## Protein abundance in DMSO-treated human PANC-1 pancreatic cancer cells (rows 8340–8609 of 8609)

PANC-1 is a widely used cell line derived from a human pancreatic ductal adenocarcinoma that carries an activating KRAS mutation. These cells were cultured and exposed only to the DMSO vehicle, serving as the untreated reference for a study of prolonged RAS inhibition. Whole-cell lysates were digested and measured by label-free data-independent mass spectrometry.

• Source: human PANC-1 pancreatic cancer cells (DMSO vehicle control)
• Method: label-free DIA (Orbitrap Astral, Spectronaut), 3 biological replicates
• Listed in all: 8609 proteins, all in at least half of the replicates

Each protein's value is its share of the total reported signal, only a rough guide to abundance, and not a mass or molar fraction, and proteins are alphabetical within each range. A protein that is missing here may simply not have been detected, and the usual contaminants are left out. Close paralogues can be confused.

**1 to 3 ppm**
• AFAP1L1 Actin filament-associated protein 1-like 1 [Q8TED9]
• AKR1C3 Aldo-keto reductase family 1 member C3 [P42330]
• ANAPC11 Anaphase-promoting complex subunit 11 [Q9NYG5]
• ANKRD10 Ankyrin repeat domain-containing protein 10 [Q9NXR5]
• APPBP2 Amyloid protein-binding protein 2 [Q92624]
• ARG2 Arginase-2, mitochondrial [P78540]
• ARSD Arylsulfatase D [P51689]
• ATAD5 ATPase family AAA domain-containing protein 5 [Q96QE3]
• ATP13A2 Polyamine-transporting ATPase 13A2 [Q9NQ11]
• ATP7B Copper-transporting ATPase 2 [P35670]
• B4GALT6 Beta-1,4-galactosyltransferase 6 [Q9UBX8]
• BDP1 Transcription factor TFIIIB component B'' homolog [A6H8Y1]
• BICRAL BRD4-interacting chromatin-remodeling complex-associated protein-like [Q6AI39]
• BMAL1 Basic helix-loop-helix ARNT-like protein 1 [O00327]
• BRWD1 Bromodomain and WD repeat-containing protein 1 [Q9NSI6]
• BTBD3 BTB/POZ domain-containing protein 3 [Q9Y2F9]
• C1orf53 Uncharacterized protein C1orf53 [Q5VUE5]
• C2CD2 C2 domain-containing protein 2 [Q9Y426]
• C2CD2L Phospholipid transfer protein C2CD2L [O14523]
• CBY1 Protein chibby homolog 1 [Q9Y3M2]
• CCDC18 Coiled-coil domain-containing protein 18 [Q5T9S5]
• CD82 CD82 antigen [P27701]
• CDH3 Cadherin-3 [P22223]
• CES2 Cocaine esterase [O00748]
• CGRRF1 Cell growth regulator with RING finger domain protein 1 [Q99675]
• CHD6 Chromodomain-helicase-DNA-binding protein 6 [Q8TD26]
• CLDN4 Claudin-4 [O14493]
• CLYBL Citramalyl-CoA lyase, mitochondrial [Q8N0X4]
• CNK3/IPCEF1/CNKSR3 CNK3/IPCEF1 fusion protein [G9CGD6]
• CPAP Centrosomal P4.1-associated protein [Q9HC77]
• CRAMP1 Protein cramped-like [Q96RY5]
• CREG1 Protein CREG1 [O75629]
• CRYAB Alpha-crystallin B chain [P02511]
• CTSS Cathepsin S [P25774]
• CYP19A1 Aromatase [P11511]
• DEF8 Differentially expressed in FDCP 8 homolog [Q6ZN54]
• DOCK9 Dedicator of cytokinesis protein 9 [Q9BZ29]
• DSC2 Desmocollin-2 [Q02487]
• ELAC1 Zinc phosphodiesterase ELAC protein 1 [Q9H777]
• EP400P1 Putative EP400-like protein [Q6ZTU2]
• ESX1 Homeobox protein ESX1 [Q8N693]
• FGFR3 Fibroblast growth factor receptor 3 [P22607]
• FLI1 Friend leukemia integration 1 transcription factor [Q01543]
• GABBR2 Gamma-aminobutyric acid type B receptor subunit 2 [O75899]
• GBP4 Guanylate-binding protein 4 [Q96PP9]
• GGACT Gamma-glutamylaminecyclotransferase [Q9BVM4]
• GJB2 Gap junction beta-2 protein [P29033]
• GKAP1 G kinase-anchoring protein 1 [Q5VSY0]
• GLI2 Zinc finger protein GLI2 [P10070]
• GLIPR2 Golgi-associated plant pathogenesis-related protein 1 [Q9H4G4]
• GPRC5B G-protein coupled receptor family C group 5 member B [Q9NZH0]
• HPSE Heparanase [Q9Y251]
• IFT70B Intraflagellar transport protein 70B [Q8N4P2]
• IGFBP7 Insulin-like growth factor-binding protein 7 [Q16270]
• INO80D INO80 complex subunit D [Q53TQ3]
• INTS6L Integrator complex subunit 6-like [Q5JSJ4]
• IRS2 Insulin receptor substrate 2 [Q9Y4H2]
• JOSD2 Josephin-2 [Q8TAC2]
• KANSL1 KAT8 regulatory NSL complex subunit 1 [Q7Z3B3]
• KAT6A Histone acetyltransferase KAT6A [Q92794]
• KCTD12 BTB/POZ domain-containing protein KCTD12 [Q96CX2]
• KIAA0232 Uncharacterized protein KIAA0232 [Q92628]
• KLHL8 Kelch-like protein 8 [Q9P2G9]
• KSR1 Kinase suppressor of Ras 1 [Q8IVT5]
• LRFN4 Leucine-rich repeat and fibronectin type-III domain-containing protein 4 [Q6PJG9]
• LRP10 Low-density lipoprotein receptor-related protein 10 [Q7Z4F1]
• LTBP4 Latent-transforming growth factor beta-binding protein 4 [Q8N2S1]
• MAPT Microtubule-associated protein tau [P10636]
• MARCHF8 E3 ubiquitin-protein ligase MARCHF8 [Q5T0T0]
• MDM2 E3 ubiquitin-protein ligase Mdm2 [Q00987]
• MINDY2 Ubiquitin carboxyl-terminal hydrolase MINDY-2 [Q8NBR6]
• MLX Max-like protein X [Q9UH92]
• MPV17 Mitochondrial inner membrane protein Mpv17 [P39210]
• MRAS Ras-related protein M-Ras [O14807]
• MSI1 RNA-binding protein Musashi homolog 1 [O43347]
• NAPB Beta-soluble NSF attachment protein [Q9H115]
• NFIL3 Nuclear factor interleukin-3-regulated protein [Q16649]
• NLGN2 Neuroligin-2 [Q8NFZ4]
• NPHP4 Nephrocystin-4 [O75161]
• NRG1 Pro-neuregulin-1, membrane-bound isoform [Q02297]
• ODF2L Protein BCAP [Q9ULJ1]
• PCDH7 Protocadherin-7 [O60245]
• PDE4A 3',5'-cyclic-AMP phosphodiesterase 4A [P27815]
• PDE7A High affinity 3',5'-cyclic-AMP phosphodiesterase 7A [Q13946]
• PHF13 PHD finger protein 13 [Q86YI8]
• PLA2G12A Group XIIA secretory phospholipase A2 [Q9BZM1]
• PLEKHA2 Pleckstrin homology domain-containing family A member 2 [Q9HB19]
• POLL DNA polymerase lambda [Q9UGP5]
• PPP1R3F Protein phosphatase 1 regulatory subunit 3F [Q6ZSY5]
• PPTC7 Protein phosphatase PTC7 homolog [Q8NI37]
• PRMT6 Protein arginine N-methyltransferase 6 [Q96LA8]
• PTX3 Pentraxin-related protein PTX3 [P26022]
• PXMP4 Peroxisomal membrane protein 4 [Q9Y6I8]
• RAB11FIP3 Rab11 family-interacting protein 3 [O75154]
• RASSF4 Ras association domain-containing protein 4 [Q9H2L5]
• RBAK RB-associated KRAB zinc finger protein [Q9NYW8]
• RBM48 RNA-binding protein 48 [Q5RL73]
• RCBTB1 RCC1 and BTB domain-containing protein 1 [Q8NDN9]
• RHBDF1 Inactive rhomboid protein 1 [Q96CC6]
• RIPOR3 RIPOR family member 3 [Q96MK2]
• RITA1 RBPJ-interacting and tubulin-associated protein 1 [Q96K30]
• RNF170 E3 ubiquitin-protein ligase RNF170 [Q96K19]
• RUSC2 AP-4 complex accessory subunit RUSC2 [Q8N2Y8]
• SAV1 Protein salvador homolog 1 [Q9H4B6]
• SLC26A6 Solute carrier family 26 member 6 [Q9BXS9]
• SLC2A13 Proton myo-inositol cotransporter [Q96QE2]
• SLC38A7 Sodium-coupled neutral amino acid transporter 7 [Q9NVC3]
• SLC41A1 Solute carrier family 41 member 1 [Q8IVJ1]
• SLC7A11 Cystine/glutamate transporter [Q9UPY5]
• SMDT1 Essential MCU regulator, mitochondrial [Q9H4I9]
• SNCA Alpha-synuclein [P37840]
• SPIN2A/SPIN2B Spindlin-2A [Q99865]
• SS18L1 Calcium-responsive transactivator [O75177]
• STX1A Syntaxin-1A [Q16623]
• SULT1A3/SULT1A4 Sulfotransferase 1A3 [P0DMM9]
• SULT2B1 Sulfotransferase 2B1 [O00204]
• SYDE2 Rho GTPase-activating protein SYDE2 [Q5VT97]
• TMCO4 Transmembrane and coiled-coil domain-containing protein 4 [Q5TGY1]
• TMEM131L Transmembrane protein 131-like [A2VDJ0]
• TMOD1 Tropomodulin-1 [P28289]
• TNFAIP1 BTB/POZ domain-containing adapter for CUL3-mediated RhoA degradation protein 2 [Q13829]
• TNKS Poly [ADP-ribose] polymerase tankyrase-1 [O95271]
• UPF3A Regulator of nonsense transcripts 3A [Q9H1J1]
• USP27X Ubiquitin carboxyl-terminal hydrolase 27 [A6NNY8]
• USP38 Ubiquitin carboxyl-terminal hydrolase 38 [Q8NB14]
• WRN Bifunctional 3'-5' exonuclease/ATP-dependent helicase WRN [Q14191]
• ZC3H12C Probable ribonuclease ZC3H12C [Q9C0D7]
• ZC3H6 Zinc finger CCCH domain-containing protein 6 [P61129]
• ZNF124 Zinc finger protein 124 [Q15973]
• ZNF302 Zinc finger protein 302 [Q9NR11]
• ZNF865 Zinc finger protein 865 [P0CJ78]

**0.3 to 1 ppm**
• ACCS 1-aminocyclopropane-1-carboxylate synthase-like protein 1 [Q96QU6]
• ADAP1 Arf-GAP with dual PH domain-containing protein 1 [O75689]
• ADGRA3 Adhesion G protein-coupled receptor A3 [Q8IWK6]
• ADGRG1 Adhesion G-protein coupled receptor G1 [Q9Y653]
• ADGRG2 Adhesion G-protein coupled receptor G2 [Q8IZP9]
• ADGRL1 Adhesion G protein-coupled receptor L1 [O94910]
• AHI1 Jouberin [Q8N157]
• ANXA8/ANXA8L1 Annexin A8 [P13928]
• ARHGEF26 Rho guanine nucleotide exchange factor 26 [Q96DR7]
• BAHCC1 BAH and coiled-coil domain-containing protein 1 [Q9P281]
• BBS1 BBSome complex member BBS1 [Q8NFJ9]
• BCL2L11 Bcl-2-like protein 11 [O43521]
• C1QTNF3 Complement C1q tumor necrosis factor-related protein 3 [Q9BXJ4]
• CAMK1D Calcium/calmodulin-dependent protein kinase type 1D [Q8IU85]
• CCDC28B Coiled-coil domain-containing protein 28B [Q9BUN5]
• CCL2 C-C motif chemokine 2 [P13500]
• CD302 CD302 antigen [Q8IX05]
• CD63 CD63 antigen [P08962]
• CDON Cell adhesion molecule-related/down-regulated by oncogenes [Q4KMG0]
• CEP112 Centrosomal protein of 112 kDa [Q8N8E3]
• CEP85L Centrosomal protein of 85 kDa-like [Q5SZL2]
• CERS4 Ceramide synthase 4 [Q9HA82]
• CLDN10 Claudin-10 [P78369]
• CPLANE1 Ciliogenesis and planar polarity effector 1 [Q9H799]
• CPQ Carboxypeptidase Q [Q9Y646]
• CRACR2A EF-hand calcium-binding domain-containing protein 4B [Q9BSW2]
• CREBZF CREB/ATF bZIP transcription factor [Q9NS37]
• CYB561 Transmembrane ascorbate-dependent reductase CYB561 [P49447]
• DEPDC1B DEP domain-containing protein 1B [Q8WUY9]
• DEPTOR DEP domain-containing mTOR-interacting protein [Q8TB45]
• DGLUCY D-glutamate cyclase, mitochondrial [Q7Z3D6]
• DNAAF9 Dynein axonemal assembly factor 9 [Q5TEA3]
• DNAH10 Dynein axonemal heavy chain 10 [Q8IVF4]
• DNAH9 Dynein axonemal heavy chain 9 [Q9NYC9]
• DPYSL3 Dihydropyrimidinase-related protein 3 [Q14195]
• DPYSL5 Dihydropyrimidinase-related protein 5 [Q9BPU6]
• EDEM1 ER degradation-enhancing alpha-mannosidase-like protein 1 [Q92611]
• EDIL3 EGF-like repeat and discoidin I-like domain-containing protein 3 [O43854]
• EFEMP1 EGF-containing fibulin-like extracellular matrix protein 1 [Q12805]
• EPB41L1 Band 4.1-like protein 1 [Q9H4G0]
• FABP4 Fatty acid-binding protein, adipocyte [P15090]
• FAM117A Protein FAM117A [Q9C073]
• FAM193B Protein FAM193B [Q96PV7]
• FAM210B Protein FAM210B, mitochondrial [Q96KR6]
• FANCM Fanconi anemia group M protein [Q8IYD8]
• FBXL20 F-box/LRR-repeat protein 20 [Q96IG2]
• FICD Protein adenylyltransferase FICD [Q9BVA6]
• FN1 Fibronectin [P02751]
• FOXC1 Forkhead box protein C1 [Q12948]
• FSTL3 Follistatin-related protein 3 [O95633]
• GINM1 Glycoprotein integral membrane protein 1 [Q9NU53]
• GRAMD2B GRAM domain-containing protein 2B [Q96HH9]
• GTF2IRD1 General transcription factor II-I repeat domain-containing protein 1 [Q9UHL9]
• HLA-F HLA class I histocompatibility antigen, alpha chain F [P30511]
• ITGB8 Integrin beta-8 [P26012]
• JAG2 Protein jagged-2 [Q9Y219]
• KATNIP Katanin-interacting protein [O60303]
• KBTBD11 Kelch repeat and BTB domain-containing protein 11 [O94819]
• KIF5C Kinesin heavy chain isoform 5C [O60282]
• KLHDC2 Kelch domain-containing protein 2 [Q9Y2U9]
• KLHL24 Kelch-like protein 24 [Q6TFL4]
• KLHL26 Kelch-like protein 26 [Q53HC5]
• LHFPL6 LHFPL tetraspan subfamily member 6 protein [Q9Y693]
• LIMS2 LIM and senescent cell antigen-like-containing domain protein 2 [Q7Z4I7]
• LYRM1 LYR motif-containing protein 1 [O43325]
• MBTD1 MBT domain-containing protein 1 [Q05BQ5]
• MCC Colorectal mutant cancer protein [P23508]
• MDFIC MyoD family inhibitor domain-containing protein [Q9P1T7]
• MINDY4 Probable ubiquitin carboxyl-terminal hydrolase MINDY-4 [Q4G0A6]
• MLH3 DNA mismatch repair protein Mlh3 [Q9UHC1]
• MST1R Macrophage-stimulating protein receptor [Q04912]
• MX1 Interferon-induced GTP-binding protein Mx1 [P20591]
• NAT1 Arylamine N-acetyltransferase 1 [P18440]
• NAV2 Neuron navigator 2 [Q8IVL1]
• NCR3LG1 Natural cytotoxicity triggering receptor 3 ligand 1 [Q68D85]
• NEGR1 Neuronal growth regulator 1 [Q7Z3B1]
• NETO2 Neuropilin and tolloid-like protein 2 [Q8NC67]
• NRP2 Neuropilin-2 [O60462]
• NRSN2 Neurensin-2 [Q9GZP1]
• NTN4 Netrin-4 [Q9HB63]
• ODF2 Outer dense fiber protein 2 [Q5BJF6]
• OSER1 Oxidative stress-responsive serine-rich protein 1 [Q9NX31]
• P2RX4 P2X purinoceptor 4 [Q99571]
• PCDH18 Protocadherin-18 [Q9HCL0]
• PCDHGB7 Protocadherin gamma-B7 [Q9Y5F8]
• PCNX1 Pecanex-like protein 1 [Q96RV3]
• PGAP1 GPI inositol-deacylase [Q75T13]
• PIGN GPI ethanolamine phosphate transferase 1 [O95427]
• PPARG Peroxisome proliferator-activated receptor gamma [P37231]
• PPP1R12B Protein phosphatase 1 regulatory subunit 12B [O60237]
• PTGS1 Prostaglandin G/H synthase 1 [P23219]
• RALGPS2 Ras-specific guanine nucleotide-releasing factor RalGPS2 [Q86X27]
• RBL2 Retinoblastoma-like protein 2 [Q08999]
• RETREG1 Reticulophagy regulator 1 [Q9H6L5]
• REV1 DNA repair protein REV1 [Q9UBZ9]
• REX1BD Required for excision 1-B domain-containing protein [Q96EN9]
• RGPD8 RANBP2-like and GRIP domain-containing protein 8 [O14715]
• RGS12 Regulator of G-protein signaling 12 [O14924]
• RNASEL 2-5A-dependent ribonuclease [Q05823]
• SCIN Scinderin [Q9Y6U3]
• SECTM1 Secreted and transmembrane protein 1 [Q8WVN6]
• SELENOI Ethanolaminephosphotransferase 1 [Q9C0D9]
• SLC47A1 Multidrug and toxin extrusion protein 1 [Q96FL8]
• SLFN12 Ribonuclease SLFN12 [Q8IYM2]
• SLIT1 Slit homolog 1 protein [O75093]
• SMPDL3A Cyclic GMP-AMP phosphodiesterase SMPDL3A [Q92484]
• SPINT1 Kunitz-type protease inhibitor 1 [O43278]
• SREBF2 Sterol regulatory element-binding protein 2 [Q12772]
• STARD5 StAR-related lipid transfer protein 5 [Q9NSY2]
• SYN1 Synapsin-1 [P17600]
• TBC1D8B TBC1 domain family member 8B [Q0IIM8]
• TENT4A Terminal nucleotidyltransferase 4A [Q5XG87]
• TFEB Transcription factor EB [P19484]
• TGDS dTDP-D-glucose 4,6-dehydratase [O95455]
• TMOD2 Tropomodulin-2 [Q9NZR1]
• TNFAIP3 Tumor necrosis factor alpha-induced protein 3 [P21580]
• TRAF4 TNF receptor-associated factor 4 [Q9BUZ4]
• TRAF5 TNF receptor-associated factor 5 [O00463]
• TXNIP Thioredoxin-interacting protein [Q9H3M7]
• UBA7 Ubiquitin-like modifier-activating enzyme 7 [P41226]
• USP31 Ubiquitin carboxyl-terminal hydrolase 31 [Q70CQ4]
• VCAN Versican core protein [P13611]
• WDR5B WD repeat-containing protein 5B [Q86VZ2]
• WWC3 Protein WWC3 [Q9ULE0]
• ZBED4 Zinc finger BED domain-containing protein 4 [O75132]
• ZC3H3 Zinc finger CCCH domain-containing protein 3 [Q8IXZ2]
• ZKSCAN8 Zinc finger protein with KRAB and SCAN domains 8 [Q15776]
• ZNF467 Zinc finger protein 467 [Q7Z7K2]
• ZNF84 Zinc finger protein 84 [P51523]

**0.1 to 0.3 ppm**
• ABLIM2 Actin-binding LIM protein 2 [Q6H8Q1]
• ARFGEF3 Brefeldin A-inhibited guanine nucleotide-exchange protein 3 [Q5TH69]
• COL21A1 Collagen alpha-1(XXI) chain [Q96P44]
• DCUN1D2 DCN1-like protein 2 [Q6PH85]
• SHROOM2 Protein Shroom2 [Q13796]
• SLC2A12 Solute carrier family 2, facilitated glucose transporter member 12 [Q8TD20]
• ULK4 Serine/threonine-protein kinase ULK4 [Q96C45]
• ZNF597 Zinc finger protein 597 [Q96LX8]
• ZNF836 Zinc finger protein 836 [Q6ZNA1]

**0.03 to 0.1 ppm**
• PEG3 Paternally-expressed gene 3 protein [Q9GZU2]